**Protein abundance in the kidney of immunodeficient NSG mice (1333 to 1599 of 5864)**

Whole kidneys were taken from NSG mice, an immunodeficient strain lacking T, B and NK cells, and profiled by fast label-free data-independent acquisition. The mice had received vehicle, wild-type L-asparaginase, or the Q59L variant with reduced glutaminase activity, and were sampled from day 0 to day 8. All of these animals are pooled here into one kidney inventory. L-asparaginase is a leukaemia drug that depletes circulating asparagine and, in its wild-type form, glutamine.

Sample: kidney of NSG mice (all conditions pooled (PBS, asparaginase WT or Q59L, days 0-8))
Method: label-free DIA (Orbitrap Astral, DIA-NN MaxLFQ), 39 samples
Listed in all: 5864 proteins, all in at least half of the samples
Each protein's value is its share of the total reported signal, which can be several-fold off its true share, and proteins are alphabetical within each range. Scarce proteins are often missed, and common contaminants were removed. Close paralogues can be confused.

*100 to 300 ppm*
Gene name	Protein id	Description
Abhd11	Q8K4F5	sn-1-specific diacylglycerol lipase ABHD11
Acbd5	Q5XG73	Acyl-CoA-binding domain-containing protein 5
Acot4	Q8BWN8	Peroxisomal succinyl-coenzyme A thioesterase
Adsl	P54822	Adenylosuccinate lyase
Aldh1a1	P24549	Aldehyde dehydrogenase 1A1
Anp32e	P97822	Acidic leucine-rich nuclear phosphoprotein 32 family member E
Apmap	Q9D7N9	Adipocyte plasma membrane-associated protein
Arf6	P62331	ADP-ribosylation factor 6
Arl3	Q9WUL7	ADP-ribosylation factor-like protein 3
Arsb	P50429	Arylsulfatase B
Atad3a	Q925I1	ATPase family AAA domain-containing protein 3A
Cavin1	O54724	Caveolae-associated protein 1
Cfb	P04186	Complement factor B
Ciapin1	Q8WTY4	Anamorsin
Ckb	Q04447	Creatine kinase B-type
Clpx	Q9JHS4	ATP-dependent clpX-like chaperone, mitochondrial
Cox7a1	P56392	Cytochrome c oxidase subunit 7A1, mitochondrial
Csnk2a1	Q60737	Casein kinase II subunit alpha
Ddi2	A2ADY9	Protein DDI1 homolog 2
Dek	Q7TNV0	Protein DEK
Dguok	Q9QX60	Deoxyguanosine kinase, mitochondrial
Dhx9	O70133	ATP-dependent RNA helicase A
Dnajc25	A2ALW5	DnaJ homolog subfamily C member 25
Dnase1	P49183	Deoxyribonuclease-1
Dpp4	P28843	Dipeptidyl peptidase 4
Dtd1	Q9DD18	D-aminoacyl-tRNA deacylase 1
Ech1	O35459	Delta(3,5)-Delta(2,4)-dienoyl-CoA isomerase, mitochondrial
Echdc1	Q9D9V3	Ethylmalonyl-CoA decarboxylase
Eif3c	Q8R1B4	Eukaryotic translation initiation factor 3 subunit C
Eif3f	Q9DCH4	Eukaryotic translation initiation factor 3 subunit F
Eif3i	Q9QZD9	Eukaryotic translation initiation factor 3 subunit I
Eml2	Q7TNG5	Echinoderm microtubule-associated protein-like 2
Evpl	Q9D952	Envoplakin
Exoc5	Q3TPX4	Exocyst complex component 5
Fam151a	Q8QZW3	Protein FAM151A
Fbp2	P70695	Fructose-1,6-bisphosphatase isozyme 2
Fxr1	Q61584	RNA-binding protein FXR1
Gcc2	Q8CHG3	GRIP and coiled-coil domain-containing protein 2
Gid8	Q9D7M1	Glucose-induced degradation protein 8 homolog
Gls	D3Z7P3	Glutaminase kidney isoform, mitochondrial
Gmps	Q3THK7	GMP synthase [glutamine-hydrolyzing]
Gopc	Q8BH60	Golgi-associated PDZ and coiled-coil motif-containing protein
Hdac6	Q9Z2V5	Protein deacetylase HDAC6
Hexim1	Q8R409	Protein HEXIM1
Ide	Q9JHR7	Insulin-degrading enzyme
Itpa	Q9D892	Inosine triphosphate pyrophosphatase
Kif5b	Q61768	Kinesin-1 heavy chain
Letm1	Q9Z2I0	Mitochondrial proton/calcium exchanger protein
Macroh2a2	Q8CCK0	Core histone macro-H2A.2
Map2k2	Q63932	Dual specificity mitogen-activated protein kinase kinase 2
Mlec	Q6ZQI3	Malectin
Mocs3	A2BDX3	Adenylyltransferase and sulfurtransferase MOCS3
Mvd	Q99JF5	Diphosphomevalonate decarboxylase
Myo18a	Q9JMH9	Unconventional myosin-XVIIIa
Myorg	Q69ZQ1	Myogenesis-regulating glycosidase
Nagk	Q9QZ08	N-acetyl-D-glucosamine kinase
Nptn	P97300	Neuroplastin
Os9	Q8K2C7	Protein OS-9
Pafah2	Q8VDG7	Platelet-activating factor acetylhydrolase 2, cytoplasmic
Pak2	Q8CIN4	Serine/threonine-protein kinase PAK 2
Pcyt1a	P49586	Choline-phosphate cytidylyltransferase A
Pdap1	Q3UHX2	28 kDa heat- and acid-stable phosphoprotein
Pdcd6ip	Q9WU78	Programmed cell death 6-interacting protein
Pde12	Q3TIU4	2',5'-phosphodiesterase 12
Pdlim1	O70400	PDZ and LIM domain protein 1
Phgdh	Q61753	D-3-phosphoglycerate dehydrogenase
Pip4k2c	Q91XU3	Phosphatidylinositol 5-phosphate 4-kinase type-2 gamma
Pklr	P53657	Pyruvate kinase PKLR
Poldip2	Q91VA6	Polymerase delta-interacting protein 2
Psmc1	P62192	26S proteasome regulatory subunit 4
Psmd13	Q9WVJ2	26S proteasome non-ATPase regulatory subunit 13
Ptges2	Q8BWM0	Prostaglandin E synthase 2
Ptprk	P35822	Receptor-type tyrosine-protein phosphatase kappa
Puf60	Q3UEB3	Poly(U)-binding-splicing factor PUF60
Rbpms	Q9WVB0	RNA-binding protein with multiple splicing
Rmdn1	Q9DCV4	Regulator of microtubule dynamics protein 1
Rpl32	P62911	Large ribosomal subunit protein eL32
Rps11	P62281	Small ribosomal subunit protein uS17
RTRAF	Q9CQE8	RNA transcription, translation and transport factor protein
Sec11a	Q9R0P6	Signal peptidase complex catalytic subunit SEC11A
Serpinf2	Q61247	Alpha-2-antiplasmin
Serping1	P97290	Plasma protease C1 inhibitor
Sh3gl1	Q62419	Endophilin-A2
Slc10a2	P70172	Ileal sodium/bile acid cotransporter
Slc22a12	Q8CFZ5	Solute carrier family 22 member 12
Snrnp200	Q6P4T2	U5 small nuclear ribonucleoprotein 200 kDa helicase
Snx7	Q9CY18	Sorting nexin-7
Strap	Q9Z1Z2	Serine-threonine kinase receptor-associated protein
Stxbp2	Q64324	Syntaxin-binding protein 2
Sugct	Q7TNE1	Succinyl-CoA:glutarate CoA-transferase
Sult1c2	Q9D939	Sulfotransferase 1C2
Synpo	Q8CC35	Synaptopodin
Tmed10	Q9D1D4	Transmembrane emp24 domain-containing protein 10
Tom1l2	Q5SRX1	TOM1-like protein 2
Tpr	F6ZDS4	Nucleoprotein TPR
Tsn	Q62348	Translin
U2af2	P26369	Splicing factor U2AF 65 kDa subunit
Uap1l1	Q3TW96	UDP-N-acetylhexosamine pyrophosphorylase-like protein 1
Uchl3	Q9JKB1	Ubiquitin carboxyl-terminal hydrolase isozyme L3

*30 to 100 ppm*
Gene	Protein id	Protein
Aadac	Q99PG0	Arylacetamide deacetylase
Aamdc	Q8R0P4	Mth938 domain-containing protein
Abi1	Q8CBW3	Abl interactor 1
Acaa1b	Q8VCH0	3-ketoacyl-CoA thiolase B, peroxisomal
Acin1	Q9JIX8	Apoptotic chromatin condensation inducer in the nucleus
Acyp1	P56376	Acylphosphatase-1
Agrn	A2ASQ1	Agrin
Amt	Q8CFA2	Aminomethyltransferase, mitochondrial
Apex1	P28352	DNA repair nuclease/redox regulator APEX1
Apoc1	P34928	Apolipoprotein C-I
As3mt	Q91WU5	Arsenite methyltransferase
Asb6	Q91ZU1	Ankyrin repeat and SOCS box protein 6
Atad1	Q9D5T0	Outer mitochondrial transmembrane helix translocase
Atp11a	P98197	Phospholipid-transporting ATPase IH
Atp5mk	Q78IK2	ATP synthase F(0) complex subunit k, mitochondrial
Bnip1	Q6QD59	Vesicle transport protein SEC20
Cab39	Q06138	Calcium-binding protein 39
Cdc37	Q61081	Hsp90 co-chaperone Cdc37
Cdhr5	Q8VHF2	Cadherin-related family member 5
Ces2g	E9PV38	Carboxylic ester hydrolase
Chmp2b	Q8BJF9	Charged multivesicular body protein 2b
Cluh	Q5SW19	Clustered mitochondria protein homolog
Cmpk2	Q3U5Q7	UMP-CMP kinase 2, mitochondrial
Coa7	Q921H9	Cytochrome c oxidase assembly factor 7
Col6a1	Q04857	Collagen alpha-1(VI) chain
Cops4	O88544	COP9 signalosome complex subunit 4
Cops6	O88545	COP9 signalosome complex subunit 6
Copz1	P61924	Coatomer subunit zeta-1
Cpsf6	Q6NVF9	Cleavage and polyadenylation specificity factor subunit 6
Ctnnb1	Q02248	Catenin beta-1
Ctsa	P16675	Lysosomal protective protein
Cyp2a5	P20852	Cytochrome P450 2A5
Cyth2	P63034	Cytohesin-2
Dctn1	O08788	Dynactin subunit 1
Decr2	Q9WV68	Peroxisomal 2,4-dienoyl-CoA reductase [(3E)-enoyl-CoA-producing]
Ecsit	Q9QZH6	Evolutionarily conserved signaling intermediate in Toll pathway, mitochondrial
Edf1	Q9JMG1	Endothelial differentiation-related factor 1
Eftud2	O08810	116 kDa U5 small nuclear ribonucleoprotein component
Eif3d	O70194	Eukaryotic translation initiation factor 3 subunit D
Eif4a3	Q91VC3	Eukaryotic initiation factor 4A-III
Eif4g1	Q6NZJ6	Eukaryotic translation initiation factor 4 gamma 1
Epb42	P49222	Protein 4.2
Epn1	Q80VP1	Epsin-1
Erc1	Q99MI1	ELKS/Rab6-interacting/CAST family member 1
Exoc2	Q9D4H1	Exocyst complex component 2
F2	P19221	Prothrombin
Farsa	Q8C0C7	Phenylalanine--tRNA ligase alpha subunit
Fermt2	Q8CIB5	Fermitin family homolog 2
Fhit	O89106	Bis(5'-adenosyl)-triphosphatase
Fkbp5	Q64378	Peptidyl-prolyl cis-trans isomerase FKBP5
Fuca1	Q99LJ1	Tissue alpha-L-fucosidase
G3bp2	P97379	Ras GTPase-activating protein-binding protein 2
Gars1	Q9CZD3	Glycine--tRNA ligase
Gatd1	Q8BFQ8	Glutamine amidotransferase-like class 1 domain-containing protein 1
Gda	Q9R111	Guanine deaminase
Ghitm	Q91VC9	Growth hormone-inducible transmembrane protein
Glmp	Q9JHJ3	Glycosylated lysosomal membrane protein
Gmppb	Q8BTZ7	Mannose-1-phosphate guanylyltransferase catalytic subunit beta
Golga4	Q91VW5	Golgin subfamily A member 4
Golgb1	E9PVZ8	Golgin B1
Grb2	Q60631	Growth factor receptor-bound protein 2
Gsto1	O09131	Glutathione S-transferase omega-1
Hdac1	O09106	Histone deacetylase 1
Hdgfl2	Q3UMU9	Hepatoma-derived growth factor-related protein 2
Hebp1	Q9R257	Heme-binding protein 1
Hsd11b1	P50172	11-beta-hydroxysteroid dehydrogenase 1
Hsd3b3	P26150	3 beta-hydroxysteroid dehydrogenase/Delta 5-->4-isomerase type 3
Isoc1	Q91V64	Isochorismatase domain-containing protein 1
Ist1	Q9CX00	IST1 homolog
Itih1	Q61702	Inter-alpha-trypsin inhibitor heavy chain H1
Itih2	Q61703	Inter-alpha-trypsin inhibitor heavy chain H2
Itih5	Q8BJD1	Inter-alpha-trypsin inhibitor heavy chain H5
Kars1	Q99MN1	Lysine--tRNA ligase
Kpnb1	P70168	Importin subunit beta-1
Lama5	Q61001	Laminin subunit alpha-5
Lamc1	P02468	Laminin subunit gamma-1
Lamp2	P17047	Lysosome-associated membrane glycoprotein 2
Mapk1	P63085	Mitogen-activated protein kinase 1
Mcts1	Q9DB27	Malignant T-cell-amplified sequence 1
Mecr	Q9DCS3	Enoyl-[acyl-carrier-protein] reductase, mitochondrial
Mia2	Q91ZV0	Melanoma inhibitory activity protein 2
Mme	Q61391	Neprilysin
Mms19	Q9D071	MMS19 nucleotide excision repair protein homolog
Mrpl39	Q9JKF7	Large ribosomal subunit protein mL39
Naxe	Q8K4Z3	NAD(P)H-hydrate epimerase
Nceh1	Q8BLF1	Neutral cholesterol ester hydrolase 1
Nedd4	P46935	E3 ubiquitin-protein ligase NEDD4
Nfib	P97863	Nuclear factor 1 B-type
Nkapd1	E9PUQ3	NKAP domain containing 1
Nln	Q91YP2	Neurolysin, mitochondrial
Nomo1	Q6GQT9	BOS complex subunit NOMO1
Nt5c3a	Q9D020	Cytosolic 5'-nucleotidase 3A
Nudcd2	Q9CQ48	NudC domain-containing protein 2
Nudt8	Q9CR24	Mitochondrial coenzyme A diphosphatase NUDT8
Numa1	E9Q7G0	Nuclear mitotic apparatus protein 1
Nup93	Q8BJ71	Nuclear pore complex protein Nup93
P33monox	Q9DBN4	Putative monooxygenase p33MONOX
Pcyt2	Q922E4	Ethanolamine-phosphate cytidylyltransferase
Pgrmc1	O55022	Membrane-associated progesterone receptor component 1
Phf12	Q5SPL2	PHD finger protein 12
Pin1	Q9QUR7	Peptidyl-prolyl cis-trans isomerase NIMA-interacting 1
Plec	Q9QXS1	Plectin
Plekha6	Q7TQG1	Pleckstrin homology domain-containing family A member 6
Podxl	Q9R0M4	Podocalyxin
Ppcs	Q8VDG5	Phosphopantothenate--cysteine ligase
Ppid	Q9CR16	Peptidyl-prolyl cis-trans isomerase D
Ppp1r12a	Q9DBR7	Protein phosphatase 1 regulatory subunit 12A
Psip1	Q99JF8	PC4 and SFRS1-interacting protein
Psmb2	Q9R1P3	Proteasome subunit beta type-2
Psmd4	O35226	26S proteasome non-ATPase regulatory subunit 4
Psmd5	Q8BJY1	26S proteasome non-ATPase regulatory subunit 5
Psmd6	Q99JI4	26S proteasome non-ATPase regulatory subunit 6
Pura	P42669	Transcriptional activator protein Pur-alpha
Pygb	Q8CI94	Glycogen phosphorylase, brain form
QNG1	G3X8U3	Queuosine 5'-phosphate N-glycosylase/hydrolase
Rab18	P35293	Ras-related protein Rab-18
Rab3ip	Q68EF0	Rab-3A-interacting protein
Rbm8a	Q9CWZ3	RNA-binding protein 8A
Rbp1	Q00915	Retinol-binding protein 1
Rbp4	Q00724	Retinol-binding protein 4
Rcn3	Q8BH97	Reticulocalbin-3
Rexo2	Q9D8S4	Oligoribonuclease, mitochondrial
Rmdn3	Q3UJU9	Regulator of microtubule dynamics protein 3
Rps27l	Q6ZWY3	Small ribosomal subunit protein eS27-like
Rras2	P62071	Ras-related protein R-Ras2
Ruvbl1	P60122	RuvB-like 1
Sap30bp	Q02614	SAP30-binding protein
Sec13	Q9D1M0	Protein SEC13 homolog
Sec22b	O08547	Vesicle-trafficking protein SEC22b
Sec23a	Q01405	Protein transport protein Sec23A
Sephs1	Q8BH69	Selenide, water dikinase 1
Septin9	Q80UG5	Septin-9
Serpinb1a	Q9D154	Leukocyte elastase inhibitor A
Serpinb6	Q60854	Serpin B6
Sf3a1	Q8K4Z5	Splicing factor 3A subunit 1
Sf3b3	Q921M3	Splicing factor 3B subunit 3
Slc22a28	B2RT89	Predicted gene, EG434674
Slc37a4	Q9D1F9	Solute carrier family 37 (Glucose-6-phosphate transporter), member 4
Smndc1	Q8BGT7	Survival of motor neuron-related-splicing factor 30
Snap29	Q9ERB0	Synaptosomal-associated protein 29
Snrpa1	P57784	U2 small nuclear ribonucleoprotein A'
Snrpc	Q62241	U1 small nuclear ribonucleoprotein C
Snrpd1	P62315	Small nuclear ribonucleoprotein Sm D1
Snx4	Q91YJ2	Sorting nexin-4
Son	Q9QX47	Protein SON
Spag9	Q58A65	C-Jun-amino-terminal kinase-interacting protein 4
Stam	P70297	Signal transducing adapter molecule 1
Stard5	Q9EPQ7	StAR-related lipid transfer protein 5
Taco1	Q8K0Z7	Translational activator of cytochrome c oxidase 1
Tln2	Q71LX4	Talin-2
Tm9sf1	Q9DBU0	Transmembrane 9 superfamily member 1
Triobp	Q99KW3	TRIO and F-actin-binding protein
Trip6	Q9Z1Y4	Thyroid receptor-interacting protein 6
Ttll12	Q3UDE2	Tubulin--tyrosine ligase-like protein 12
Uap1	Q91YN5	UDP-N-acetylhexosamine pyrophosphorylase
Ube2m	P61082	NEDD8-conjugating enzyme Ubc12
Ubqln2	Q9QZM0	Ubiquilin-2
Uggt1	Q6P5E4	UDP-glucose:glycoprotein glucosyltransferase 1
Umod	Q91X17	Uromodulin
Umps	P13439	Uridine 5'-monophosphate synthase
Uso1	Q9Z1Z0	General vesicular transport factor p115
Usp2	O88623	Ubiquitin carboxyl-terminal hydrolase 2
Vat1	Q62465	Synaptic vesicle membrane protein VAT-1 homolog
Vps26b	Q8C0E2	Vacuolar protein sorting-associated protein 26B
Vwa5a	Q99KC8	von Willebrand factor A domain-containing protein 5A
Wars1	P32921	Tryptophan--tRNA ligase, cytoplasmic
Wbp2	P97765	WW domain-binding protein 2
Yars1	Q91WQ3	Tyrosine--tRNA ligase, cytoplasmic